**Adam9 – Disintegrin and metalloproteinase domain-containing protein 9 in Mus musculus**

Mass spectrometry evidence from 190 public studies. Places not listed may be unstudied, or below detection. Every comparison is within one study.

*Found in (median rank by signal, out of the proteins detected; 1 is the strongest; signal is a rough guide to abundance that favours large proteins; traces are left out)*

cancer-associated fibroblasts [no. 560 of 5500 (1 study)]
cortical astrocytes [no. 1100 of 6500 (1 study)]
MPC3 cells [no. 780 of 2500 (1 study)]
pulmonary artery smooth muscle cells [no. 760 of 2200 (1 study)]
lung fibroblasts [no. 1400 of 7100 (1 study)]
KP-1 cells [no. 1100 of 3600 (1 study)]
J774A.1 cells [no. 1600 of 5900 (1 study)]
tenocytes [no. 1700 of 6200 (1 study)]
KPK cells [no. 1400 of 3700 (1 study)]
podocytes [no. 1700 of 5500 (2 studies, 1100 to 2300)]
saliva [no. 1100 of 2200 (1 study)]
pericytes [no. 1700 of 5000 (1 study)]
GT1-7 cells [no. 1600 of 3700 (1 study)]
Neuro-2a cells [no. 2200 of 6900 (3 studies, 1600 to 2800)]
pancreatic islets [no. 2600 of 8500 (2 studies, 1800 to 3400)]
gonadal white adipocytes [no. 2500 of 7600 (1 study)]
embryonic fibroblasts [no. 2300 of 6500 (18 studies, middle half 1600 to 2700)]
glomeruli [no. 2800 of 9700 (1 study)]
ML-1 cells [no. 2400 of 7000 (1 study)]
lens fiber cells [no. 1400 of 2400 (1 study)]
N9 microglia [no. 2300 of 6300 (1 study)]
pancreatic cancer cells [no. 2500 of 7100 (1 study)]
hepatoma cells [no. 2700 of 8600 (1 study)]
RIL-175 cells [no. 1300 of 1900 (1 study)]
NSC-34 cells [no. 2400 of 6300 (1 study)]
liver-recruited macrophages [no. 2100 of 4600 (1 study)]
bone marrow-derived macrophages [no. 2500 of 6200 (8 studies, middle half 2100 to 3000)]
MEF cells [no. 2300 of 5100 (1 study)]
lung adenocarcinoma cells [no. 2400 of 5500 (1 study)]
fibroblasts [no. 2600 of 6400 (2 studies, 1900 to 3300)]
kidney glomerulus [no. 3000 of 8800 (1 study)]
skin fibroblasts [no. 2400 of 5400 (1 study)]
macrophages [no. 2500 of 5500 (2 studies, 1500 to 3400)]
3T3-L1 adipocytes [no. 1900 of 3000 (1 study)]
visceral adipose tissue [no. 3200 of 8700 (1 study)]
liver sinusoidal endothelial cells [no. 2800 of 6500 (1 study)]
epididymal white adipose tissue [no. 2400 of 4400 (1 study)]
RAW264.7 cells [no. 2700 of 5500 (2 studies, 2600 to 2800)]
peritoneal exudate cells [no. 2500 of 4700 (1 study)]
subcutaneous adipose tissue [no. 3400 of 8700 (1 study)]
B16 cells [no. 2800 of 5600 (1 study)]
CLU177 cells [no. 2400 of 4100 (1 study)]
glomerulus [no. 3000 of 6300 (3 studies, 2600 to 4000)]
NIH-3T3 cells [no. 3000 of 6200 (4 studies, 1800 to 3500)]
granulosa cells [no. 2200 of 3200 (1 study)]
spinal cord neural stem cells [no. 2800 of 5400 (1 study)]
colon epithelial cells [no. 3000 of 5800 (4 studies, 2000 to 3200)]
corpus callosum [no. 2600 of 4500 (1 study)]
Hoxb8-derived macrophages [no. 2600 of 4300 (1 study)]
muscle stem cells [no. 3300 of 6900 (1 study)]
right ventricle [no. 2800 of 4900 (1 study)]
lung [no. 3300 of 6800 (10 studies, middle half 2900 to 3900)]
left ventricle [no. 2800 of 4800 (1 study)]
retina [no. 3500 of 7300 (3 studies, 2600 to 4400)]
hippocampal neurons [no. 3600 of 8000 (1 study)]
calvarial osteoblasts [no. 2800 of 4800 (1 study)]
MutuDC cells [no. 3300 of 6400 (1 study)]
colon epithelium (Mus musculus with Citrobacter rodentium) [no. 3300 of 6300 (1 study)]
Pfa1 cells [no. 2700 of 4100 (1 study)]
cardiac outflow tract [no. 3300 of 6200 (1 study)]
striatum [no. 3700 of 7700 (2 studies, 3100 to 4300)]
glomerular endothelial cells [no. 2700 of 4000 (1 study)]
AML12 cells [no. 3200 of 5800 (2 studies, 2600 to 3800)]
peritoneal macrophages [no. 3500 of 6800 (1 study)]
brown adipose tissue [no. 3500 of 6600 (2 studies, 3000 to 4100)]
MIN6 cells [no. 4000 of 8300 (1 study)]
cultured microglia [no. 3700 of 7000 (1 study)]
immortalized bone marrow-derived macrophages [no. 3000 of 4600 (2 studies, 1900 to 4200)]
intestinal epithelial cells [no. 3800 of 7300 (1 study)]
CD8+ T cells [no. 3900 of 7700 (2 studies, 2700 to 5200)]
spinal cord stem cell cultures [no. 3100 of 4900 (1 study)]
diaphragm [no. 3500 of 6100 (1 study)]
cortical neurons [no. 4000 of 7700 (2 studies, 3300 to 4700)]
jejunum [no. 3900 of 7600 (2 studies, 3500 to 4400)]
IMG microglial cells [no. 4100 of 7800 (2 studies)]
colon [no. 4600 of 9400 (2 studies, 3700 to 5500)]
small cell lung cancer cells [no. 3600 of 5700 (1 study)]
hepatocytes [no. 4000 of 7100 (2 studies, 3700 to 4400)]
thoracic aorta [no. 4300 of 7900 (1 study)]
mIMCD3 cells [no. 3600 of 5400 (1 study)]
E0771 cells [no. 3700 of 6000 (1 study)]
BMA3.1A7 cells [no. 3600 of 5500 (1 study)]
sciatic nerve [no. 4100 of 7000 (3 studies, 3900 to 4400)]
pancreatic cancer organoids [no. 3500 of 5100 (1 study)]
C2C12 cells [no. 4200 of 7200 (1 study)]
LLC cells [no. 3700 of 5500 (1 study)]
testis [no. 4600 of 8400 (3 studies, 3000 to 5500)]
preosteoclasts [no. 3700 of 5600 (1 study)]
mast cells [no. 4100 of 6600 (1 study)]
spinal cord macrophages [no. 4700 of 8400 (1 study)]
cerebral cortex [no. 4800 of 8600 (1 study)]
BV-2 cells [no. 4700 of 8100 (1 study)]
brain [no. 4300 of 6600 (3 studies, 2400 to 6000)]
Hepa 1-6 cells [no. 4700 of 7800 (1 study)]
heart [no. 4100 of 6000 (2 studies, 3400 to 4900)]
B cells [no. 4800 of 7500 (1 study)]
cortex [no. 4500 of 6700 (1 study)]
hippocampus [no. 4800 of 7500 (2 studies, 3900 to 5700)]
kidney [no. 4800 of 7300 (2 studies, 4200 to 5400)]
primary neurons [no. 5400 of 9200 (1 study)]
microglia [no. 5200 of 7800 (2 studies, 4000 to 6400)]
intestine [no. 5400 of 8000 (1 study)]
thalamus [no. 5700 of 8800 (1 study)]
spleen [no. 5700 of 8300 (1 study)]
dorsal root ganglion [no. 5500 of 7900 (3 studies, 3300 to 5500)]

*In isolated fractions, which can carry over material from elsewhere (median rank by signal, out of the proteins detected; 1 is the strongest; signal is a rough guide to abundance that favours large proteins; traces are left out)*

M1 myeloid leukemia cells, cell surface [no. 99 of 800 (1 study)]
embryonic fibroblasts, cell surface [no. 99 of 570 (1 study)]
GT1-7 cells, light organelle pellet [no. 340 of 3500 (1 study)]
8661 pancreatic cancer cells, culture medium [no. 300 of 2600 (1 study)]
B16-F1R2 cells, extracellular vesicles [no. 250 of 1500 (1 study)]
pancreatic cancer cells, cell surface [no. 160 of 590 (1 study)]
dermal microvascular endothelial cells, extracellular vesicles [no. 390 of 3300 (1 study)]
B16-F1 cells, extracellular vesicles [no. 270 of 1500 (1 study)]
bone marrow-derived macrophages, phagosomes [no. 410 of 2100 (1 study)]
B16-F10 cells, extracellular vesicles [no. 400 of 1500 (1 study)]
small intestinal epithelial cells, membranes [no. 900 of 6400 (1 study)]
bone marrow-derived dendritic cells, phagosomes [no. 560 of 2300 (1 study)]
lung, extracellular vesicles [no. 670 of 2600 (1 study)]
MH-S cells, extracellular vesicles [no. 890 of 4300 (1 study)]
9091 pancreatic cancer cells, culture medium [no. 730 of 2700 (1 study)]
GT1-7 cells, mitochondria [no. 840 of 3400 (1 study)]
pancreatic cancer cells, culture medium [no. 770 of 2800 (1 study)]

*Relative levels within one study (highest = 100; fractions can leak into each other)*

cultured microglia 100, BV-2 cells 49, microglia 4
fractions of 4T1 cells: motile vesicles 100, 2800 g pellet 76, large extracellular vesicles 40, small extracellular vesicles 30, down to blebbisomes 29

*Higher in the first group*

conditioned medium of lethally irradiated mouse 3T3-J2 fibroblast feeder cells; low-quality vs standard-quality feeder layer, medium at 6 h: quantified only in LQ 6 h (n=3)
3T3-L1 adipocytes differentiated in culture; Lactobacillus reuteri lysate vs untreated, day 8 of differentiation: 2x (n=4)
CD19+ B cells sorted from lymph nodes of adult C57BL/6 mice; LPS and IL-4 (24 h) vs naive: 2.4x (n=3)
membrane fraction of bone marrow cells from INR leukemic mice co-cultured with bone marrow endothelial cells; Compound 27 Elovl1 inhibitor (7 days) vs vehicle: 1.6x (n=3)
bone marrow-derived macrophages differentiated in vitro with M-CSF from C57BL/6J mice; LPS plus dexamethasone vs LPS alone (24 h): 1.8x (n=4)
interscapular brown adipose tissue of mice; high-fat diet vs normal chow diet: 1.9x (n=4)
conditioned serum-free medium of differentiated C2C12 myotubes; insulin (10 nM, 6 h) vs untreated: 3x (n=5)
primary CD4+ T cells from mice transduced with an empty vector; CD3/CD28 activation for 48 h vs non-stimulated, empty vector: 2.2x (n=4)
decellularized extracellular matrix of colon from mice; DSS colitis day 10 vs healthy: 2.5x (n=5)
EpCAM+ colonic epithelial cells sorted from distal colon of C57BL/6 mice; wild-type C. rodentium-attached cells (6 dpi) vs uninfected: 1.6x (n=3)
EpCAM+ colonic epithelial cells sorted from distal colon of C57BL/6 mice; CRM12 C. rodentium-attached cells (6 dpi) vs uninfected: 1.5x (n=3)
corpus callosum of mice; lysolecithin lesion at 7 dpi vs no injection: 1.6x (n=4)
mouse embryonic fibroblasts and early iPSC colonies during reprogramming with Yamanaka factors; CYLD-deficient vs wild-type, day 3 of reprogramming: 2.2x (n=3)
mouse embryonic fibroblasts and early iPSC colonies during reprogramming with Yamanaka factors; CYLD-deficient vs wild-type, day 4 of reprogramming: 1.8x (n=3)
mouse EPP2 pancreatic cancer cells with doxycycline-induced Cas9; Ctu1 knockout vs control, both with 50 nM rapamycin: 1.7x (n=5)
mouse EPP2 pancreatic cancer cells with doxycycline-induced Cas9; Elp3 knockout vs control, both with 50 nM rapamycin: 1.8x (n=5)
mouse EPP2 pancreatic cancer cells with doxycycline-induced Cas9; 50 nM rapamycin (40 h) vs DMSO in Ctu1 knockout cells: 1.7x (n=5)
kidney of adult male C57BL/6 mice; sepsis-associated acute kidney injury vs sepsis without kidney injury, both 24 h after LPS: 1.7x (n=6)
leukemia stem cell-enriched GFP+Kit+ bone marrow cells from mice transplanted with LSK cells transduced with an oncogene; AML1-ETO-driven vs MLL-AF9-driven leukemia: 2.4x (n=4)
liver of male C57BL/6 mice; CCl4 vs olive oil control: 1.3x (n=3)
liver of adult male CD2F1 mice; C26 tumour-bearing cachexia vs PBS control, both vehicle-treated: 1.9x (n=4)
macrophages differentiated in culture from mouse Hoxb8 progenitors with M-CSF; poly(I:C) (10 µg/ml, 24 h) vs untrained: 1.5x (n=4)
mouse RAW264.7 macrophage cells; heat stress vs control: 1.5x (n=3)
right ventricle of mice; Pkp2 conditional knockout vs control: 2x (n=5)
in vitro-expanded IL-17-producing γδ T cells from mouse lymph nodes; IL-1β and IL-23 (psoriatic) vs IL-7 alone (homeostatic): 2.1x (n=12)

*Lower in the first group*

mouse 661W photoreceptor-derived cells; 50 uM H2O2 for 12 h vs untreated: 1.4x (n=3)
secreted proteins in concentrated culture supernatant of mouse 9091 pancreatic cancer cells; trametinib plus nintedanib (3 days) vs untreated: 4.9x (n=3)
secreted proteins in concentrated culture supernatant of mouse 9091 pancreatic cancer cells; trametinib plus nintedanib (7 days) vs untreated: 6.5x (n=3)
mouse embryonic fibroblasts and early iPSC colonies during reprogramming with Yamanaka factors; day 3 vs day 0 of reprogramming, wild-type: 2.5x (n=3)
mouse embryonic fibroblasts and early iPSC colonies during reprogramming with Yamanaka factors; day 3 vs day 0 of reprogramming, CYLD-deficient: 1.7x (n=3)
immortalized bone-marrow-derived macrophages from mice; Pam3CSK4 priming then transfected Kdo2-lipid A vs untreated: quantified only in Untreated (n=3)
immortalized bone-marrow-derived macrophages from mice; Pam3CSK4 priming then transfected lipid IVa vs untreated: quantified only in Untreated (n=3)
extracellular vesicles from J774 mouse macrophage cultures; Coxiella burnetii infection vs uninfected: 4.1x
lungs of adult mice with doxycycline-inducible Nedd4-2 deletion in lung epithelial cells and littermate controls; Nedd4-2 conditional knockout vs control, both on vehicle food: 1.6x (n=8)
mouse macrophages in culture; Neisseria OMVs (50 µg/mL, 24 h) vs PBS: 1.9x (n=3)
allograft tumors of mouse melanoma cells grown in C57BL/6 mice; Ndufs4 knockout vs non-targeting control: 1.4x (n=4)
oocyte-like cells (mini-oocytes) induced in culture from mouse embryonic stem cells vs fully grown oocytes collected from ovaries of mice; 4F mini-oocytes (day 21) vs in vivo fully grown oocytes: 3.2x (n=3)
conditioned medium of cultured pancreatic cancer cells derived from KPCP mouse tumors; BB94 vs DMSO: 1.6x (n=3)

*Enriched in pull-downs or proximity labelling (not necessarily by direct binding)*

affinity pull-downs from cultured mouse cells; TUBA4A pull-down vs GFP alone: quantified only in TUBA4A bait (n=8)
TurboID streptavidin pull-downs from mouse embryonic fibroblast cells; TurboID pull-down vs general negative control: 3.9x (n=5)

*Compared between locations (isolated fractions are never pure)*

extracellular vesicles from mouse 4T1 breast cancer cells; MoVes vs small EVs: 3.8x higher (n=3)
extracellular vesicles from mouse 4T1 breast cancer cells; MoVes vs large EVs: 2.2x higher (n=3)
Mus musculus T-cell blasts; TIS vs parental cell lysate: quantified only in CD4 TIS (n=3)
Mus musculus T-cell blasts; exosomes vs parental cell lysate: quantified only in CD4 exosomes (n=3)
Mus musculus T-cell blasts; TIS vs parental cell lysate: quantified only in CD8 TIS (n=3)
Mus musculus T-cell blasts; exosomes vs parental cell lysate: quantified only in CD8 exosomes (n=3)